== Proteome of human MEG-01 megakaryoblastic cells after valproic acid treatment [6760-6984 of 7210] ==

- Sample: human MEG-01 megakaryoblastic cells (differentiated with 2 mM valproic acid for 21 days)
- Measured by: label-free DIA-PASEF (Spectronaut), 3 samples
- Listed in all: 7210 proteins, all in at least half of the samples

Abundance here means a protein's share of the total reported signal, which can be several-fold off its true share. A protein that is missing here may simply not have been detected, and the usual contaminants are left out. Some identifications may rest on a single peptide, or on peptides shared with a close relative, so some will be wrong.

KAT8 (Histone acetyltransferase KAT8) [Q9H7Z6]: 2.4 ppm; SIMC1 (SUMO-interacting motif-containing protein 1) [Q8NDZ2]: 2.4 ppm; TBC1D20 (TBC1 domain family member 20) [Q96BZ9]: 2.4 ppm; AP5Z1 (AP-5 complex subunit zeta-1) [O43299]: 2.4 ppm; F9 (Coagulation factor IX) [P00740]: 2.4 ppm; ST3GAL2 (CMP-N-acetylneuraminate-beta-galactosamide-alpha-2,3-sialyltransferase 2) [Q16842]: 2.4 ppm; FAM171A1 (Protein FAM171A1) [Q5VUB5]: 2.3 ppm; TUBB8 (Tubulin beta-8 chain) [Q3ZCM7]: 2.3 ppm; DNAJB14 (DnaJ homolog subfamily B member 14) [Q8TBM8]: 2.3 ppm; IFT81 (Intraflagellar transport protein 81 homolog) [Q8WYA0]: 2.3 ppm; GPLD1 (Phosphatidylinositol-glycan-specific phospholipase D) [P80108]: 2.3 ppm; SLC30A5 (Proton-coupled zinc antiporter SLC30A5) [Q8TAD4]: 2.3 ppm; CKM (Creatine kinase M-type) [P06732]: 2.3 ppm; ZBTB47/ZNF652 (Zinc finger and BTB domain-containing protein 47) [Q9UFB7]: 2.3 ppm; SKI (Ski oncogene) [P12755]: 2.3 ppm; SLC25A52/SLC25A51 (Mitochondrial nicotinamide adenine dinucleotide transporter SLC25A52) [Q3SY17]: 2.3 ppm; SHANK1 (SH3 and multiple ankyrin repeat domains protein 1) [Q9Y566]: 2.3 ppm; CKAP2L (Cytoskeleton-associated protein 2-like) [Q8IYA6]: 2.3 ppm; ADPRH (ADP-ribosylhydrolase ARH1) [P54922]: 2.3 ppm; ZFYVE21 (Zinc finger FYVE domain-containing protein 21) [Q9BQ24]: 2.3 ppm; L1CAM (Neural cell adhesion molecule L1) [P32004]: 2.3 ppm; TAF10 (Transcription initiation factor TFIID subunit 10) [Q12962]: 2.3 ppm; PMP2/FABP4 (Myelin P2 protein) [P02689]: 2.3 ppm.
ABLIM3 (Actin-binding LIM protein 3) [O94929]: 2.3 ppm; LARP1B (La-related protein 1B) [Q659C4]: 2.3 ppm; CRACR2A (EF-hand calcium-binding domain-containing protein 4B) [Q9BSW2]: 2.2 ppm; PSEN2 (Presenilin-2) [P49810]: 2.2 ppm; IGKV1-39/IGKV1D-39 (Immunoglobulin kappa variable 1-39) [P01597]: 2.2 ppm; FBXO38 (F-box only protein 38) [Q6PIJ6]: 2.2 ppm; TAPBPL (Tapasin-related protein) [Q9BX59]: 2.2 ppm; ABCB5 (ATP-binding cassette sub-family B member 5) [Q2M3G0]: 2.2 ppm; RHBDD1 (Rhomboid-related protein 4) [Q8TEB9]: 2.2 ppm; C1RL (Complement C1r subcomponent-like protein) [Q9NZP8]: 2.2 ppm; CPNE2 (Copine-2) [Q96FN4]: 2.2 ppm; PEAR1 (Platelet endothelial aggregation receptor 1) [Q5VY43]: 2.2 ppm; MED22 (Mediator of RNA polymerase II transcription subunit 22) [Q15528]: 2.2 ppm; ZNF557 (Zinc finger protein 557) [Q8N988]: 2.2 ppm; CHCHD5 (Coiled-coil-helix-coiled-coil-helix domain-containing protein 5) [Q9BSY4]: 2.2 ppm; ZNF664 (Zinc finger protein 664) [Q8N3J9]: 2.2 ppm; GLRX2 (Glutaredoxin-2, mitochondrial) [Q9NS18]: 2.2 ppm; PPM1H (Protein phosphatase 1H) [Q9ULR3]: 2.2 ppm; ESRRB (Steroid hormone receptor ERR2) [O95718]: 2.2 ppm; PTGS2 (Prostaglandin G/H synthase 2) [P35354]: 2.2 ppm; NCAPD3 (Condensin-2 complex subunit D3) [P42695]: 2.2 ppm; CHST12 (Carbohydrate sulfotransferase 12) [Q9NRB3]: 2.2 ppm; ZNF189 (Zinc finger protein 189) [O75820]: 2.2 ppm.
HGFAC (Hepatocyte growth factor activator serine protease) [Q04756]: 2.2 ppm; CBFA2T3 (Protein CBFA2T3) [O75081]: 2.2 ppm; PPP1R16A (Protein phosphatase 1 regulatory subunit 16A) [Q96I34]: 2.2 ppm; ANKRD54 (Ankyrin repeat domain-containing protein 54) [Q6NXT1]: 2.2 ppm; PTPRS (Receptor-type tyrosine-protein phosphatase S) [Q13332]: 2.1 ppm; ALDH1L2 (Mitochondrial 10-formyltetrahydrofolate dehydrogenase) [Q3SY69]: 2.1 ppm; PROZ (Vitamin K-dependent protein Z) [P22891]: 2.1 ppm; TFEB (Transcription factor EB) [P19484]: 2.1 ppm; THUMPD3 (tRNA (guanine(6)-N(2))-methyltransferase THUMP3) [Q9BV44]: 2.1 ppm; CPB2 (Carboxypeptidase B2) [Q96IY4]: 2.1 ppm; ZNF451 (E3 SUMO-protein ligase ZNF451) [Q9Y4E5]: 2.1 ppm; RHBDF2 (Inactive rhomboid protein 2) [Q6PJF5]: 2.1 ppm; SMIM26 (Small integral membrane protein 26) [A0A096LP01]: 2.1 ppm; CASP10 (Caspase-10) [Q92851]: 2.1 ppm; MRNIP (MRN complex-interacting protein) [Q6NTE8]: 2.1 ppm; TLK2 (Serine/threonine-protein kinase tousled-like 2) [Q86UE8]: 2.1 ppm; ADAM15 (Disintegrin and metalloproteinase domain-containing protein 15) [Q13444]: 2.1 ppm; HOOK1 (Protein Hook homolog 1) [Q9UJC3]: 2.1 ppm; MKLN1 (Muskelin) [Q9UL63]: 2.1 ppm; FBLN2 (Fibulin-2) [P98095]: 2.1 ppm; PIK3IP1 (Phosphoinositide-3-kinase-interacting protein 1) [Q96FE7]: 2.1 ppm; PTPN5 (Tyrosine-protein phosphatase non-receptor type 5) [P54829]: 2.1 ppm; PRR11 (Proline-rich protein 11) [Q96HE9]: 2.1 ppm.
INPP5A (Inositol polyphosphate-5-phosphatase A) [Q14642]: 2.1 ppm; PSMG4 (Proteasome assembly chaperone 4) [Q5JS54]: 2.1 ppm; DPH6 (Diphthine--ammonia ligase) [Q7L8W6]: 2.1 ppm; SS18L1 (Calcium-responsive transactivator) [O75177]: 2.1 ppm; DSG2 (Desmoglein-2) [Q14126]: 2.1 ppm; TFDP1 (Transcription factor Dp-1) [Q14186]: 2.1 ppm; CRIP1 (Cysteine-rich protein 1) [P50238]: 2.1 ppm; GBA2 (Non-lysosomal glucosylceramidase) [Q9HCG7]: 2.1 ppm; PIGR (Polymeric immunoglobulin receptor) [P01833]: 2.1 ppm; DCP2 (m7GpppN-mRNA hydrolase) [Q8IU60]: 2.1 ppm; NEK6 (Serine/threonine-protein kinase Nek6) [Q9HC98]: 2.1 ppm; NR5A1 (Steroidogenic factor 1) [Q13285]: 2.1 ppm; SGF29 (SAGA-associated factor 29) [Q96ES7]: 2.1 ppm; BCL9L (B-cell CLL/lymphoma 9-like protein) [Q86UU0]: 2.1 ppm; HAUS7 (HAUS augmin-like complex subunit 7) [Q99871]: 2.1 ppm; SUSD1 (Sushi domain-containing protein 1) [Q6UWL2]: 2.1 ppm; FBXL8 (F-box/LRR-repeat protein 8) [Q96CD0]: 2.1 ppm; KCNK1 (Potassium channel subfamily K member 1) [O00180]: 2.1 ppm; FETUB (Fetuin-B) [Q9UGM5]: 2.1 ppm; PI4KB (Phosphatidylinositol 4-kinase beta) [Q9UBF8]: 2.1 ppm; HYAL3 (Hyaluronidase-3) [O43820]: 2 ppm; CEP131 (Centrosomal protein of 131 kDa) [Q9UPN4]: 2 ppm; MAP4K3 (Mitogen-activated protein kinase kinase kinase kinase 3) [Q8IVH8]: 2 ppm.
DENND4B (DENN domain-containing protein 4B) [O75064]: 2 ppm; ERVS71-1 (Endogenous retrovirus group S71 member 1 Env polyprotein) [P61550]: 2 ppm; ELL2 (RNA polymerase II elongation factor ELL2) [O00472]: 2 ppm; ZC3H3 (Zinc finger CCCH domain-containing protein 3) [Q8IXZ2]: 2 ppm; PARD3B (Partitioning defective 3 homolog B) [Q8TEW8]: 2 ppm; NBEA (Neurobeachin) [Q8NFP9]: 2 ppm; PALM3 (Paralemmin-3) [A6NDB9]: 2 ppm; IGSF3 (Immunoglobulin superfamily member 3) [O75054]: 2 ppm; LMF2 (Lipase maturation factor 2) [Q9BU23]: 2 ppm; IL3RA (Interleukin-3 receptor subunit alpha) [P26951]: 2 ppm; IQCB1 (IQ calmodulin-binding motif-containing protein 1) [Q15051]: 2 ppm; IGHV3-74 (Immunoglobulin heavy variable 3-74) [A0A0B4J1X5]: 2 ppm; IGKV1-27 (Immunoglobulin kappa variable 1-27) [A0A075B6S5]: 2 ppm; CNDP1 (Beta-Ala-His dipeptidase) [Q96KN2]: 2 ppm; AGRN (Agrin) [O00468]: 2 ppm; CPN1 (Carboxypeptidase N catalytic chain) [P15169]: 2 ppm; PRDM2 (PR domain zinc finger protein 2) [Q13029]: 2 ppm; SORBS2 (Sorbin and SH3 domain-containing protein 2) [O94875]: 2 ppm; ATF1 (Cyclic AMP-dependent transcription factor ATF-1) [P18846]: 2 ppm; IGKV1-16 (Immunoglobulin kappa variable 1-16) [P04430]: 2 ppm; HJURP (Holliday junction recognition protein) [Q8NCD3]: 2 ppm; CEP97 (Centrosomal protein of 97 kDa) [Q8IW35]: 2 ppm; FAM111A (Serine protease FAM111A) [Q96PZ2]: 2 ppm.
F13B (Coagulation factor XIII B chain) [P05160]: 1.9 ppm; G6PC3 (Glucose-6-phosphatase 3) [Q9BUM1]: 1.9 ppm; SERPINA10 (Protein Z-dependent protease inhibitor) [Q9UK55]: 1.9 ppm; IGHV1-8 (Immunoglobulin heavy variable 1-8) [P0DP01]: 1.9 ppm; PRR3 (Proline-rich protein 3) [P79522]: 1.9 ppm; TSPAN31 (Tetraspanin-31) [Q12999]: 1.9 ppm; LRRC4B (Leucine-rich repeat-containing protein 4B) [Q9NT99]: 1.9 ppm; IGHV1-18 (Immunoglobulin heavy variable 1-18) [A0A0C4DH31]: 1.9 ppm; CSF1 (Macrophage colony-stimulating factor 1) [P09603]: 1.9 ppm; TBP (TATA-box-binding protein) [P20226]: 1.9 ppm; ZNF274 (Neurotrophin receptor-interacting factor homolog) [Q96GC6]: 1.9 ppm; HTD2 (Hydroxyacyl-thioester dehydratase type 2, mitochondrial) [P86397]: 1.9 ppm; ZNF418 (Zinc finger protein 418) [Q8TF45]: 1.9 ppm; HPS5 (BLOC-2 complex member HPS5) [Q9UPZ3]: 1.9 ppm; RNASE4 (Ribonuclease 4) [P34096]: 1.9 ppm; WRAP73 (WD repeat-containing protein WRAP73) [Q9P2S5]: 1.9 ppm; KLF12 (Krueppel-like factor 12) [Q9Y4X4]: 1.9 ppm; UGCG (Ceramide glucosyltransferase) [Q16739]: 1.9 ppm; LRRK2 (Leucine-rich repeat serine/threonine-protein kinase 2) [Q5S007]: 1.9 ppm; IGHV4-4 (Immunoglobulin heavy variable 4-4) [A0A075B6R2]: 1.9 ppm; GPN3 (GPN-loop GTPase 3) [Q9UHW5]: 1.9 ppm; TMEM181 (Transmembrane protein 181) [Q9P2C4]: 1.9 ppm; CCDC168 (Leucine-rich repeat transmembrane protein CCDC168) [Q8NDH2]: 1.9 ppm.
KXD1 (KxDL motif-containing protein 1) [Q9BQD3]: 1.9 ppm; MOCS2 (Molybdopterin synthase catalytic subunit) [O96007]: 1.9 ppm; LSM10 (U7 snRNA-associated Sm-like protein LSm10) [Q969L4]: 1.9 ppm; ABRACL (Costars family protein ABRACL) [Q9P1F3]: 1.9 ppm; TK1 (Thymidine kinase, cytosolic) [P04183]: 1.9 ppm; ABCA3 (Phospholipid-transporting ATPase ABCA3) [Q99758]: 1.9 ppm; TFDP2 (Transcription factor Dp-2) [Q14188]: 1.9 ppm; MTFR1 (Mitochondrial fission regulator 1) [Q15390]: 1.8 ppm; NUDT6 (Nucleoside diphosphate-linked moiety X motif 6) [P53370]: 1.8 ppm; DOCK9 (Dedicator of cytokinesis protein 9) [Q9BZ29]: 1.8 ppm; TTC27 (Tetratricopeptide repeat protein 27) [Q6P3X3]: 1.8 ppm; PRADC1 (Protease-associated domain-containing protein 1) [Q9BSG0]: 1.8 ppm; NGRN (Neugrin) [Q9NPE2]: 1.8 ppm; SREBF2 (Sterol regulatory element-binding protein 2) [Q12772]: 1.8 ppm; SLC25A23 (Mitochondrial adenyl nucleotide antiporter SLC25A23) [Q9BV35]: 1.8 ppm; CRYGD (Gamma-crystallin D) [P07320]: 1.8 ppm; LSP1 (Lymphocyte-specific protein 1) [P33241]: 1.8 ppm; DCAF11 (DDB1- and CUL4-associated factor 11) [Q8TEB1]: 1.8 ppm; MANBA (Beta-mannosidase) [O00462]: 1.8 ppm; ANO8 (Anoctamin-8) [Q9HCE9]: 1.8 ppm; TTC3 (E3 ubiquitin-protein ligase TTC3) [P53804]: 1.8 ppm; POGLUT3 (Protein O-glucosyltransferase 3) [Q7Z4H8]: 1.8 ppm; PHC1 (Polyhomeotic-like protein 1) [P78364]: 1.8 ppm.
PPP1R13B (Apoptosis-stimulating of p53 protein 1) [Q96KQ4]: 1.8 ppm; MAST1 (Microtubule-associated serine/threonine-protein kinase 1) [Q9Y2H9]: 1.8 ppm; SHMT1 (Serine hydroxymethyltransferase, cytosolic) [P34896]: 1.8 ppm; PRAMEF4 (PRAME family member 4) [O60810]: 1.8 ppm; LIMK1 (LIM domain kinase 1) [P53667]: 1.8 ppm; ADIPOQ (Adiponectin) [Q15848]: 1.8 ppm; ZNF473 (Zinc finger protein 473) [Q8WTR7]: 1.8 ppm; PCMTD2 (Protein-L-isoaspartate O-methyltransferase domain-containing protein 2) [Q9NV79]: 1.8 ppm; TGFB1I1 (Transforming growth factor beta-1-induced transcript 1 protein) [O43294]: 1.8 ppm; RFX1 (MHC class II regulatory factor RFX1) [P22670]: 1.8 ppm; SLC4A2 (Anion exchange protein 2) [P04920]: 1.8 ppm; RAD54L2 (Helicase ARIP4) [Q9Y4B4]: 1.8 ppm; IRF6 (Interferon regulatory factor 6) [O14896]: 1.8 ppm; GPT2 (Alanine aminotransferase 2) [Q8TD30]: 1.8 ppm; SLC6A9 (Sodium- and chloride-dependent glycine transporter 1) [P48067]: 1.8 ppm; GPR155 (Lysosomal cholesterol signaling protein) [Q7Z3F1]: 1.8 ppm; PLEKHG4 (Puratrophin-1) [Q58EX7]: 1.8 ppm; GSTM4 (Glutathione S-transferase Mu 4) [Q03013]: 1.8 ppm; TOP3B (DNA topoisomerase 3-beta-1) [O95985]: 1.7 ppm; ALOX5 (Polyunsaturated fatty acid 5-lipoxygenase) [P09917]: 1.7 ppm; DGKQ (Diacylglycerol kinase theta) [P52824]: 1.7 ppm; SELENOM (Selenoprotein M) [Q8WWX9]: 1.7 ppm; PIK3CD (Phosphatidylinositol 4,5-bisphosphate 3-kinase catalytic subunit delta isoform) [O00329]: 1.7 ppm.
PRF1 (Perforin-1) [P14222]: 1.7 ppm; P2RX7 (P2X purinoceptor 7) [Q99572]: 1.7 ppm; RNF113A (E3 ubiquitin-protein ligase RNF113A) [O15541]: 1.7 ppm; ILRUN (Protein ILRUN) [Q9H6K1]: 1.7 ppm; TTLL1 (Polyglutamylase complex subunit TTLL1) [O95922]: 1.7 ppm; GPAT4 (Glycerol-3-phosphate acyltransferase 4) [Q86UL3]: 1.7 ppm; ASRGL1 (Isoaspartyl peptidase/L-asparaginase) [Q7L266]: 1.7 ppm; TNFRSF11B (Tumor necrosis factor receptor superfamily member 11B) [O00300]: 1.7 ppm; RSPRY1 (RING finger and SPRY domain-containing protein 1) [Q96DX4]: 1.7 ppm; PRG4 (Proteoglycan 4) [Q92954]: 1.7 ppm; FAM193A (Protein FAM193A) [P78312]: 1.7 ppm; SINHCAF (SIN3-HDAC complex-associated factor) [Q9NP50]: 1.7 ppm; SRR (Serine racemase) [Q9GZT4]: 1.7 ppm; MLH1 (DNA mismatch repair protein Mlh1) [P40692]: 1.7 ppm; DENND1C (DENN domain-containing protein 1C) [Q8IV53]: 1.7 ppm; HCFC2 (Host cell factor 2) [Q9Y5Z7]: 1.7 ppm; TCEAL3 (Transcription elongation factor A protein-like 3) [Q969E4]: 1.7 ppm; MINDY4 (Probable ubiquitin carboxyl-terminal hydrolase MINDY-4) [Q4G0A6]: 1.7 ppm; PPP1R14C (Protein phosphatase 1 regulatory subunit 14C) [Q8TAE6]: 1.7 ppm; SCAP (Sterol regulatory element-binding protein cleavage-activating protein) [Q12770]: 1.7 ppm; ATL1 (Atlastin-1) [Q8WXF7]: 1.7 ppm; SLC66A2 (Solute carrier family 66 member 2) [Q8N2U9]: 1.7 ppm; CCNB2 (G2/mitotic-specific cyclin-B2) [O95067]: 1.7 ppm.
ZNF304 (Zinc finger protein 304) [Q9HCX3]: 1.7 ppm; IGHV1-24 (Immunoglobulin heavy variable 1-24) [A0A0C4DH33]: 1.7 ppm; RBPMS (RNA-binding protein with multiple splicing) [Q93062]: 1.7 ppm; KDM5A (Lysine-specific demethylase 5A) [P29375]: 1.7 ppm; ARHGAP12 (Rho GTPase-activating protein 12) [Q8IWW6]: 1.6 ppm; NUDT12 (NAD-capped RNA hydrolase NUDT12) [Q9BQG2]: 1.6 ppm; MICALL2 (MICAL-like protein 2) [Q8IY33]: 1.6 ppm; IGHV3-33 (Immunoglobulin heavy variable 3-33) [P01772]: 1.6 ppm; ZNF211 (Zinc finger protein 211) [Q13398]: 1.6 ppm; CEP95 (Centrosomal protein of 95 kDa) [Q96GE4]: 1.6 ppm; AP4B1 (AP-4 complex subunit beta-1) [Q9Y6B7]: 1.6 ppm; DOCK4 (Dedicator of cytokinesis protein 4) [Q8N1I0]: 1.6 ppm; EEIG2 (EEIG family member 2) [Q5T8I3]: 1.6 ppm; HMGXB4 (HMG domain-containing protein 4) [Q9UGU5]: 1.6 ppm; CNOT6 (CCR4-NOT transcription complex subunit 6) [Q9ULM6]: 1.6 ppm; R3HDM1 (R3H domain-containing protein 1) [Q15032]: 1.6 ppm; CCND3 (G1/S-specific cyclin-D3) [P30281]: 1.6 ppm; FAM174A (Membrane protein FAM174A) [Q8TBP5]: 1.6 ppm.